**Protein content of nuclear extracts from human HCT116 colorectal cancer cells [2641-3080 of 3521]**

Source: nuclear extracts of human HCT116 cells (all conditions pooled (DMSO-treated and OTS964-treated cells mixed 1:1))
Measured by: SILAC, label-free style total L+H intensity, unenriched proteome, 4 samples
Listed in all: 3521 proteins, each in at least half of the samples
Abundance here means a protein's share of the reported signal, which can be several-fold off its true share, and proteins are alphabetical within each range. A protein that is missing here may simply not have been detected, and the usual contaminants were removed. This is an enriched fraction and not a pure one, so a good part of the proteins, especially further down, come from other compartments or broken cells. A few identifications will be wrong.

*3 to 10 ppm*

AAR2
ABCB10
ABCC4
ABCF3
ACADS
ADAM15
ADD1
ADISSP
AFF4
ALDH5A1
ALG6
ANAPC1
ANO1
AP1M1
ARFIP1
ARHGAP1
ARHGAP17
ARHGEF1
ARHGEF18
ARHGEF2
ARIH1
ARMT1
ARPP19
ASCC2
ASCC3
ASF1B
ASMTL
ATL2
ATP6AP1
ATP6AP2
ATP6V1F
ATPAF1
ATPAF2
ATRIP
ATRX
BAG3
BAZ2B
BCL2L1
BLM
BLVRA
BPNT1
BPTF
BRD4
C11orf54
C6orf120
C9orf78
CAB39
CACTIN
CBR4
CCDC59
CCNL1
CD151
CD47
CDC26
CDC7
CDCA2
CDCA5
CDCA8
CDK2AP1
CDK5RAP1
CDYL
CETN2
CGGBP1
CHAF1A
CHCHD6
CHLSN
CHRAC1
CHTF18
CIAPIN1
CLGN
CLPB
CNN2
CNOT9
COA6
COPG2
COPS7A
COPS7B
COX17
COX7C
CPD
CPNE7
CPS1
CRK
CSK
CSNK1D
CTDP1
CTSZ
CUSTOS
CXADR
CYP4F11/CYP4F3/CYP4F12
DAG1
DAP
DBR1
DCTN4
DCUN1D5
DDA1
DGAT1
DHX40
DIDO1
DNAH6
DNAJC17
DNMBP
DPY19L1
DTD1
EDC3
EEFSEC
EIF2B3
ELMOD2
ELOVL5
ENPP4
ENSA
EPS8
ERBIN
EREG
ERGIC2
EVPL
FAM50A/FAM50B
FBRSL1
FDX1
FHL2
FLOT1
FNDC3A
FXN
GAPVD1
GCDH
GCLC
GDF15
GET4
GHITM
GIGYF2
GIPC1
GMPR2
GNG5/GNG5B
GOLT1B
GON7
GOSR2
GPAT3
GPATCH4
GPT2
GSK3B
GSTZ1
GTF2H4
GYS1
HAGH
HBS1L
HEBP1
HECTD1
HECW1
HK2
HLA-H
HMGCL
HS2ST1
HSPA14
HTATIP2
HTT
ICMT
IFI30
IFT81
INIP
INTS13
INTS2
INTS6
ITGB5
JMJD6
KDM2A
KIAA1217
KIAA1671
KIF23
KIFC1
KLHDC4
L3MBTL3
LAMTOR2
LARP4B
LCLAT1
LEMD2
LHPP
LLGL2
LPCAT3
LPCAT4
LPP
LSM1
LYSMD2
MACF1
MAN1B1
MAP2K1
MAP2K3/MAP2K6
MAZ
MECR
MED1
MED12
MED15
MED16
MED19
MED24
MED4
MED9
METTL1
METTL3
MIA3
MICOS10
MLX
MMAB
MMTAG2
MMUT
MNAT1
MOB4
MORC3
MORF4L2
MPHOSPH8
MPI
MRE11
MRFAP1
MRGBP
MRM1
MRPL27
MRPL33
MRPL52
MRPS18C
MSL3
MTOR
MXRA7
MYO18A
NAA25
NACC1
NBAS
NCAPD3
NCAPG
NCEH1
NCS1
NDUFA11
NDUFV3
NEMF
NHERF2
NIPBL
NOL8
NOMO1
NRF1
NSMCE4A
NT5DC1
NTSR1
NUDT2
NXN
OCLN
ODR4
OFD1
OPTN
OSBPL3
OTUD6B
P4HA1
PALLD
PANX1
PAPOLG
PARP2
PC
PCCB
PCM1
PCYOX1L
PCYT1A
PDXK
PEAK1
PEF1
PELO
PEX1
PEX3
PFDN1
PFDN4
PGM2
PHF2
PIGK
PIGU
PISD
PLAUR
PLPBP
PM20D2
PNKP
PNPLA6
POLB
POLD1
POLD2
POLR3B
POLR3D
POM121
POMT2
POP4
POP7
PPP1R14B
PRC1
PRCP
PRIM1
PRNP
PRPSAP2
PRRC1
PSMF1
PSMG3
PTCD1
PTDSS1
PTK2
PTPMT1
PTRH1
PVR
PYM1
QDPR
QRSL1
RAB9A
RAD23A
RAD50
RANBP10
RANBP9
RB1
RBM27
RBM5
REEP4
RFT1
RFX1
RGPD4
RHEB
RHOT2
RNGTT
RPE
RPP14
RPP38
RPS6KA3
RPUSD2
RRAS
RRP36
RRP8
RSRC2
SAR1B
SCAF4
SCAF8
SCAMP4
SCOC
SCYL1
SDCBP
SDF4
SEC24A
SEC31A
SEPTIN8
SERPINB1
SGF29
SH3KBP1
SHOC2
SINHCAF
SLC12A2
SLC35B2
SLC35E1
SLC38A1
SLC38A10
SMAD4
SNCG
SNIP1
SNRNP27
SNX1
SNX3
SP3
SPATS2
SPRYD7
SPTLC2
STAM
STRN
STRN3
STX7
SUDS3
SUGP1
SULT1A1/SULT1A2
SYNJ2BP
TAF5
TAMM41
TAP2
TASOR2
TATDN1
TBC1D17
TBCE
TEX264
TFDP1
THG1L
THYN1
TIMM21
TIMM8B
TLK2
TMED1
TMEM126A
TMEM14C
TMEM209
TMEM245
TMEM87A
TOX4
TP53I11
TPP2
TPRKB
TRAK1
TRIM23
TRIP13
TRIP6
TRNT1
TRUB1
TSC22D1
TSG101
TTC4
TUBGCP2
TXNRD2
TYMS
UBA5
UBAP2
UBE2H
UBE2T
UBE2Z
UBL5
UBQLN4
UCHL3
UGT8
UHRF2
USP36
VAMP8
VPS25
VRK2
VTI1A
VWA8
WBP2
XPC
XPO7
YEATS2
YIF1B
YIPF3
YIPF6
YLPM1
ZC3H13
ZC3H4
ZC3HC1
ZDHHC13
ZFPL1
ZFYVE28
ZMYM3
ZMYM4
ZMYND8
ZNF148
ZNF384
ZNF451
ZNF644
ZNF706